ABHD14B – Putative protein-lysine deacylase ABHD14B, Bos taurus

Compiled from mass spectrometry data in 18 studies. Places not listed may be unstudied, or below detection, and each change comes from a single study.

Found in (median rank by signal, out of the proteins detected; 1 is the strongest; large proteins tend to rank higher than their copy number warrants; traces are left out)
• submandibular gland	#78 of 3100 (1 study)
• liver	#85 of 720 (1 study)
• anterior pituitary	#420 of 3800 (1 study)
• kidney	#560 of 5200 (1 study)
• rumen wall	#200 of 560 (1 study)
• foodcrust	#140 of 230 (1 study)
• milk somatic cells	#410 of 1500 (1 study)
• MDBK cells	#770 of 3100 (1 study)
• MDBK cells (Bos taurus with Caprine alphaherpesvirus 1)	#820 of 3100 (1 study)
• endometrial epithelial cells	#630 of 1700 (1 study)
• rumen epithelium	#910 of 3000 (1 study)
• granulosa cells	#1100 of 4100 (1 study)
• testis	#1800 of 4400 (1 study)
• cumulus cells	#1300 of 2100 (1 study)
• soft palate epithelial cells (Bos taurus with Foot-and-mouth disease virus)	#1700 of 2400 (1 study)
• arcuate nucleus	#2300 of 4300 (1 study)
• myoblasts	#2700 of 4800 (1 study)

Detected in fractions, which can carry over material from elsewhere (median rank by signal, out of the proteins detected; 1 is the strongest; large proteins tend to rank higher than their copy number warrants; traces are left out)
• milk, extracellular vesicles	#74 of 500 (1 study)
• uterine fluid, extracellular vesicles	#250 of 2100 (1 study)

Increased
• conventional differentiation medium vs undifferentiated myoblasts in myoblast medium, in primary bovine myoblast lines derived from skeletal muscle and expanded in culture: 2.1-fold (n=2)

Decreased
• heat inactivation after EV depletion vs heat inactivation before EV depletion, in small extracellular vesicles isolated by ultracentrifugation from foetal bovine serum: 1.7-fold (n=3)